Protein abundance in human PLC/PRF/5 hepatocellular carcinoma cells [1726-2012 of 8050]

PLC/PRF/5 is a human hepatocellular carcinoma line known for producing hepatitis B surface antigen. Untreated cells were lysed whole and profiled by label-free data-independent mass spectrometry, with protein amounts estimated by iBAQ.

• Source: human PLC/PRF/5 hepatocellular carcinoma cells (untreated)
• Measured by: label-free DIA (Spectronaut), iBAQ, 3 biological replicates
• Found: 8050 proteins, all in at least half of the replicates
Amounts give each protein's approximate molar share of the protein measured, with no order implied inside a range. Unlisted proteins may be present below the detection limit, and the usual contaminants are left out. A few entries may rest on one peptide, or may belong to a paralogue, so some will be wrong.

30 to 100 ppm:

| gene | description |
| --- | --- |
| AAAS | Aladin |
| AASDHPPT | L-aminoadipate-semialdehyde dehydrogenase-phosphopantetheinyl transferase |
| ABCF3 | ATP-binding cassette sub-family F member 3 |
| ACIN1 | Apoptotic chromatin condensation inducer in the nucleus |
| ACP2 | Lysosomal acid phosphatase |
| ADD1 | Alpha-adducin |
| AFG2A | ATPase family gene 2 protein homolog A |
| AGFG1 | Arf-GAP domain and FG repeat-containing protein 1 |
| AHNAK | Neuroblast differentiation-associated protein AHNAK |
| AK3 | GTP:AMP phosphotransferase AK3, mitochondrial |
| AK6 | Adenylate kinase isoenzyme 6 |
| ALG5 | Dolichyl-phosphate beta-glucosyltransferase |
| AMDHD1 | Probable imidazolonepropionase |
| AP1G1 | AP-1 complex subunit gamma-1 |
| ARF6 | ADP-ribosylation factor 6 |
| ARFGAP3 | ADP-ribosylation factor GTPase-activating protein 3 |
| ARPC5L | Actin-related protein 2/3 complex subunit 5-like protein |
| ASGR1 | Asialoglycoprotein receptor 1 |
| ATAD3B | ATPase family AAA domain-containing protein 3B |
| ATG3 | Ubiquitin-like-conjugating enzyme ATG3 |
| ATL2 | Atlastin-2 |
| BAIAP2L1 | BAR/IMD domain-containing adapter protein 2-like 1 |
| BCAT1 | Branched-chain-amino-acid aminotransferase, cytosolic |
| BTF3L4 | Transcription factor BTF3 homolog 4 |
| CAMK2D | Calcium/calmodulin-dependent protein kinase type II subunit delta |
| CAP2 | Adenylyl cyclase-associated protein 2 |
| CASP8 | Caspase-8 |
| CCAR1 | Cell division cycle and apoptosis regulator protein 1 |
| CCDC6 | Coiled-coil domain-containing protein 6 |
| CDC73 | Parafibromin |
| CDK2 | Cyclin-dependent kinase 2 |
| CDK5 | Cyclin-dependent kinase 5 |
| CELF1 | CUGBP Elav-like family member 1 |
| CERS2 | Ceramide synthase 2 |
| CHCHD10 | Coiled-coil-helix-coiled-coil-helix domain-containing protein 10, mitochondrial |
| CHERP | Calcium homeostasis endoplasmic reticulum protein |
| CHLSN | Protein cholesin |
| CHMP1A | Charged multivesicular body protein 1a |
| CIAPIN1 | Anamorsin |
| CIRBP | Cold-inducible RNA-binding protein |
| CKAP5 | Cytoskeleton-associated protein 5 |
| CLPX | ATP-dependent clpX-like chaperone, mitochondrial |
| CLUH | Clustered mitochondria protein homolog |
| CMAS | N-acylneuraminate cytidylyltransferase |
| CNBP | CCHC-type zinc finger nucleic acid binding protein |
| CNP | 2',3'-cyclic-nucleotide 3'-phosphodiesterase |
| COA6 | Cytochrome c oxidase assembly factor 6 homolog |
| COPS5 | COP9 signalosome complex subunit 5 |
| COPS7A | COP9 signalosome complex subunit 7a |
| CPNE8 | Copine-8 |
| CSRP2 | Cysteine and glycine-rich protein 2 |
| CTSS | Cathepsin S |
| CUL1 | Cullin-1 |
| CWC15 | Spliceosome-associated protein CWC15 homolog |
| CXADR | Coxsackievirus and adenovirus receptor |
| CYP2S1 | Cytochrome P450 2S1 |
| DAG1 | Dystroglycan 1 |
| DDI2 | Protein DDI1 homolog 2 |
| DDX41 | Probable ATP-dependent RNA helicase DDX41 |
| DDX54 | ATP-dependent RNA helicase DDX54 |
| DDX56 | Probable ATP-dependent RNA helicase DDX56 |
| DERL1 | Derlin-1 |
| DFFA | DNA fragmentation factor subunit alpha |
| DIAPH1 | Protein diaphanous homolog 1 |
| DIS3 | Exosome complex exonuclease RRP44 |
| DYNC1LI2 | Cytoplasmic dynein 1 light intermediate chain 2 |
| EHD3 | EH domain-containing protein 3 |
| EIF2B4 | Translation initiation factor eIF2B subunit delta |
| EMC1 | ER membrane protein complex subunit 1 |
| EPS8L2 | Epidermal growth factor receptor kinase substrate 8-like protein 2 |
| ERAP1 | Endoplasmic reticulum aminopeptidase 1 |
| ESYT2 | Extended synaptotagmin-2 |
| FABP1 | Fatty acid-binding protein, liver |
| FAF2 | FAS-associated factor 2 |
| FAM114A1 | Protein NOXP20 |
| FAM98A | Protein FAM98A |
| FDXR | NADPH:adrenodoxin oxidoreductase, mitochondrial |
| FKBP11 | Peptidyl-prolyl cis-trans isomerase FKBP11 |
| FKBP8 | Peptidyl-prolyl cis-trans isomerase FKBP8 |
| FTSJ3 | pre-rRNA 2'-O-ribose RNA methyltransferase FTSJ3 |
| GABARAPL2 | Gamma-aminobutyric acid receptor-associated protein-like 2 |
| GALE | UDP-glucose 4-epimerase |
| GAMT | Guanidinoacetate N-methyltransferase |
| GATD1 | Glutamine amidotransferase-like class 1 domain-containing protein 1 |
| GET4 | Golgi to ER traffic protein 4 homolog |
| GLUD2 | Glutamate dehydrogenase 2, mitochondrial |
| GNAI3 | Guanine nucleotide-binding protein G(i) subunit alpha-3 |
| GNB1 | Guanine nucleotide-binding protein G(I)/G(S)/G(T) subunit beta-1 |
| GOSR2 | Golgi SNAP receptor complex member 2 |
| GPX8 | Probable glutathione peroxidase 8 |
| GRSF1 | G-rich sequence factor 1 |
| GSTM1 | Glutathione S-transferase Mu 1 |
| GYG1 | Glycogenin-1 |
| HGS | Hepatocyte growth factor-regulated tyrosine kinase substrate |
| HIBCH | 3-hydroxyisobutyryl-CoA hydrolase, mitochondrial |
| HIP1R | Huntingtin-interacting protein 1-related protein |
| HMOX2 | Heme oxygenase 2 |
| IDH3G | Isocitrate dehydrogenase [NAD] subunit gamma, mitochondrial |
| IK | Protein Red |
| IKBIP | Inhibitor of nuclear factor kappa-B kinase-interacting protein |
| IPO9 | Importin-9 |
| IRF2BP2 | Interferon regulatory factor 2-binding protein 2 |
| IST1 | IST1 homolog |
| IVD | Isovaleryl-CoA dehydrogenase, mitochondrial |
| JMJD6 | Bifunctional arginine demethylase and lysyl-hydroxylase JMJD6 |
| KPNA3 | Importin subunit alpha-4 |
| KRR1 | KRR1 small subunit processome component homolog |
| KTN1 | Kinectin |
| KYAT3 | Kynurenine--oxoglutarate transaminase 3 |
| LAMTOR1 | Ragulator complex protein LAMTOR1 |
| LARP1 | La-related protein 1 |
| LARP4 | La-related protein 4 |
| LRRC57 | Leucine-rich repeat-containing protein 57 |
| MAP2K1 | Dual specificity mitogen-activated protein kinase kinase 1 |
| MIPEP | Mitochondrial intermediate peptidase |
| MOB1B | MOB kinase activator 1B |
| MPZL1 | Myelin protein zero-like protein 1 |
| MRE11 | Double-strand break repair protein MRE11 |
| MRPL12 | Large ribosomal subunit protein bL12m |
| MRPL14 | Large ribosomal subunit protein uL14m |
| MRPL16 | Large ribosomal subunit protein uL16m |
| MRPL19 | Large ribosomal subunit protein bL19m |
| MRPL37 | Large ribosomal subunit protein mL37 |
| MRPL39 | Large ribosomal subunit protein mL39 |
| MRPL40 | Large ribosomal subunit protein mL40 |
| MRPL43 | Large ribosomal subunit protein mL43 |
| MRPL45 | Large ribosomal subunit protein mL45 |
| MRPL46 | Large ribosomal subunit protein mL46 |
| MRPL50 | Large ribosomal subunit protein mL50 |
| MRPL53 | Large ribosomal subunit protein mL53 |
| MRPL9 | Large ribosomal subunit protein bL9m |
| MRPS17 | Small ribosomal subunit protein uS17m |
| MRPS18A | Large ribosomal subunit protein mL66 |
| MRPS18B | Small ribosomal subunit protein mS40 |
| MRPS35 | Small ribosomal subunit protein mS35 |
| MRRF | Ribosome-recycling factor, mitochondrial |
| MSI2 | RNA-binding protein Musashi homolog 2 |
| MTAP | S-methyl-5'-thioadenosine phosphorylase |
| MTFP1 | Mitochondrial fission process protein 1 |
| MTTP | Microsomal triglyceride transfer protein large subunit |
| MYBBP1A | Myb-binding protein 1A |
| MYH11 | Myosin-11 |
| MYO1B | Unconventional myosin-Ib |
| MYO1C | Unconventional myosin-Ic |
| MYO1D | Unconventional myosin-Id |
| NCBP2 | Nuclear cap-binding protein subunit 2 |
| NDC1 | Nucleoporin NDC1 |
| NDRG3 | Protein NDRG3 |
| NDUFA9 | NADH dehydrogenase [ubiquinone] 1 alpha subcomplex subunit 9, mitochondrial |
| NDUFAF4 | NADH dehydrogenase [ubiquinone] 1 alpha subcomplex assembly factor 4 |
| NDUFB3 | NADH dehydrogenase [ubiquinone] 1 beta subcomplex subunit 3 |
| NDUFB6 | NADH dehydrogenase [ubiquinone] 1 beta subcomplex subunit 6 |
| NDUFS8 | NADH dehydrogenase [ubiquinone] iron-sulfur protein 8, mitochondrial |
| NDUFV2 | NADH dehydrogenase [ubiquinone] flavoprotein 2, mitochondrial |
| NFS1 | Cysteine desulfurase |
| NIF3L1 | NIF3-like protein 1 |
| NOC2L | Nucleolar complex protein 2 homolog |
| NOP53 | Ribosome biogenesis protein NOP53 |
| NSA2 | Ribosome biogenesis protein NSA2 homolog |
| NT5C | 5'(3')-deoxyribonucleotidase, cytosolic type |
| NTMT1 | N-terminal Xaa-Pro-Lys N-methyltransferase 1 |
| NUDCD2 | NudC domain-containing protein 2 |
| NUDT19 | Acyl-coenzyme A diphosphatase NUDT19 |
| NUDT2 | Bis(5'-nucleosyl)-tetraphosphatase [asymmetrical] |
| NUDT4 | Diphosphoinositol polyphosphate phosphohydrolase 2 |
| NUP35 | Nucleoporin NUP35 |
| OPA1 | Dynamin-like GTPase OPA1, mitochondrial |
| OSTF1 | Osteoclast-stimulating factor 1 |
| PAIP1 | Polyadenylate-binding protein-interacting protein 1 |
| PAK1IP1 | p21-activated protein kinase-interacting protein 1 |
| PAPSS1 | Bifunctional 3'-phosphoadenosine 5'-phosphosulfate synthase 1 |
| PCCA | Propionyl-CoA carboxylase alpha chain, mitochondrial |
| PDCD11 | Protein RRP5 homolog |
| PDE12 | 2',5'-phosphodiesterase 12 |
| PDZD11 | PDZ domain-containing protein 11 |
| PES1 | Pescadillo homolog |
| PIN1 | Peptidyl-prolyl cis-trans isomerase NIMA-interacting 1 |
| PLEK | Pleckstrin |
| PLOD1 | Procollagen-lysine,2-oxoglutarate 5-dioxygenase 1 |
| PLOD3 | Multifunctional procollagen lysine hydroxylase and glycosyltransferase LH3 |
| PMM1 | Phosphomannomutase 1 |
| PMPCA | Mitochondrial-processing peptidase subunit alpha |
| PMPCB | Mitochondrial-processing peptidase subunit beta |
| POLR2E | DNA-directed RNA polymerases I, II, and III subunit RPABC1 |
| POLR2L | DNA-directed RNA polymerases I, II, and III subunit RPABC5 |
| POP7 | Ribonuclease P protein subunit p20 |
| PPP1R11 | E3 ubiquitin-protein ligase PPP1R11 |
| PPP1R14B | Protein phosphatase 1 regulatory subunit 14B |
| PPP2R2A | Serine/threonine-protein phosphatase 2A 55 kDa regulatory subunit B alpha isoform |
| PPP2R5D | Serine/threonine-protein phosphatase 2A 56 kDa regulatory subunit delta isoform |
| PPP5C | Serine/threonine-protein phosphatase 5 |
| PRMT5 | Protein arginine N-methyltransferase 5 |
| PRPF3 | U4/U6 small nuclear ribonucleoprotein Prp3 |
| PRPF4 | U4/U6 small nuclear ribonucleoprotein Prp4 |
| PRPF6 | Pre-mRNA-processing factor 6 |
| PRPSAP1 | Phosphoribosyl pyrophosphate synthase-associated protein 1 |
| PTCD3 | Small ribosomal subunit protein mS39 |
| PTER | N-acetyltaurine hydrolase |
| PTPN1 | Tyrosine-protein phosphatase non-receptor type 1 |
| PUS1 | Pseudouridylate synthase 1 homolog |
| PUS7 | Pseudouridylate synthase 7 homolog |
| PYGL | Glycogen phosphorylase, liver form |
| QKI | KH domain-containing RNA-binding protein QKI |
| QPCTL | Glutaminyl-peptide cyclotransferase-like protein |
| RAB3D | Ras-related protein Rab-3D |
| RAB8A | Ras-related protein Rab-8A |
| RABAC1 | Prenylated Rab acceptor protein 1 |
| RAMAC | RNA guanine-N7 methyltransferase activating subunit |
| REEP6 | Receptor expression-enhancing protein 6 |
| RFC2 | Replication factor C subunit 2 |
| RIPK2 | Receptor-interacting serine/threonine-protein kinase 2 |
| RO60 | RNA-binding protein RO60 |
| RP2 | Protein XRP2 |
| RPL7L1 | Ribosomal protein uL30-like |
| RPS19BP1 | Active regulator of SIRT1 |
| SAFB | Scaffold attachment factor B1 |
| SARM1 | NAD(+) hydrolase SARM1 |
| SARS2 | Serine--tRNA ligase, mitochondrial |
| SCAMP2 | Secretory carrier-associated membrane protein 2 |
| SCD | Stearoyl-CoA desaturase |
| SCO1 | Protein SCO1 homolog, mitochondrial |
| SDCBP | Syntenin-1 |
| SEC24D | Protein transport protein Sec24D |
| SEC61A2 | Protein transport protein Sec61 subunit alpha isoform 2 |
| SEPHS2 | Selenide, water dikinase 2 |
| SEPTIN10 | Septin-10 |
| SF3B4 | Splicing factor 3B subunit 4 |
| SH3BGRL2 | SH3 domain-binding glutamic acid-rich-like protein 2 |
| SH3GLB1 | Endophilin-B1 |
| SLC7A5 | Large neutral amino acids transporter small subunit 1 |
| SMARCA5 | SWI/SNF-related matrix-associated actin-dependent regulator of chromatin subfamily A member 5 |
| SMC1A | Structural maintenance of chromosomes protein 1A |
| SMC2 | Structural maintenance of chromosomes protein 2 |
| SMC3 | Structural maintenance of chromosomes protein 3 |
| SMNDC1 | Survival of motor neuron-related-splicing factor 30 |
| SNRNP27 | U4/U6.U5 small nuclear ribonucleoprotein 27 kDa protein |
| SNX5 | Sorting nexin-5 |
| SNX6 | Sorting nexin-6 |
| SOAT1 | Sterol O-acyltransferase 1 |
| SRC | Proto-oncogene tyrosine-protein kinase Src |
| SRP19 | Signal recognition particle 19 kDa protein |
| SRRM2 | Serine/arginine repetitive matrix protein 2 |
| STAT3 | Signal transducer and activator of transcription 3 |
| STIM1 | Stromal interaction molecule 1 |
| SUPT5H | Transcription elongation factor SPT5 |
| SYNJ2BP | Synaptojanin-2-binding protein |
| TACO1 | Translational activator of cytochrome c oxidase 1 |
| TBRG4 | FAST kinase domain-containing protein 4 |
| TES | Testin |
| TEX264 | Testis-expressed protein 264 |
| TEX30 | Testis-expressed protein 30 |
| TFB2M | Dimethyladenosine transferase 2, mitochondrial |
| THYN1 | Thymocyte nuclear protein 1 |
| TIMM44 | Mitochondrial import inner membrane translocase subunit TIM44 |
| TKFC | Triokinase/FMN cyclase |
| TM9SF4 | Transmembrane 9 superfamily member 4 |
| TMEM167A | Protein kish-A |
| TOLLIP | Toll-interacting protein |
| TOMM5 | Mitochondrial import receptor subunit TOM5 homolog |
| TRAPPC4 | Trafficking protein particle complex subunit 4 |
| TSG101 | Tumor susceptibility gene 101 protein |
| TUBA1C | Tubulin alpha-1C chain |
| TXLNG | Gamma-taxilin |
| TXNDC9 | Thioredoxin domain-containing protein 9 |
| TYMP | Thymidine phosphorylase |
| UBE2A | Ubiquitin-conjugating enzyme E2 A |
| UBE2C | Ubiquitin-conjugating enzyme E2 C |
| UBE2T | Ubiquitin-conjugating enzyme E2 T |
| UBFD1 | Ubiquitin domain-containing protein UBFD1 |
| UBLCP1 | Ubiquitin-like domain-containing CTD phosphatase 1 |
| UCK2 | Uridine-cytidine kinase 2 |
| UQCC2 | Ubiquinol-cytochrome c reductase complex assembly factor 2 |
| UQCR10 | Cytochrome b-c1 complex subunit 9 |
| USP7 | Ubiquitin carboxyl-terminal hydrolase 7 |
| USP9X | Ubiquitin carboxyl-terminal hydrolase 9X |
| VAMP2 | Vesicle-associated membrane protein 2 |
| VAMP7 | Vesicle-associated membrane protein 7 |
| VAMP8 | Vesicle-associated membrane protein 8 |
| WASF2 | Actin-binding protein WASF2 |
| WIPF2 | WAS/WASL-interacting protein family member 2 |
| YARS2 | Tyrosine--tRNA ligase, mitochondrial |
| YES1 | Tyrosine-protein kinase Yes |
| ZC3HAV1 | Zinc finger CCCH-type antiviral protein 1 |
| ZC3HAV1L | Zinc finger CCCH-type antiviral protein 1-like |
| ZNF444 | Zinc finger protein 444 |
| ZNF706 | Zinc finger protein 706 |
| ZRANB2 | Zinc finger Ran-binding domain-containing protein 2 |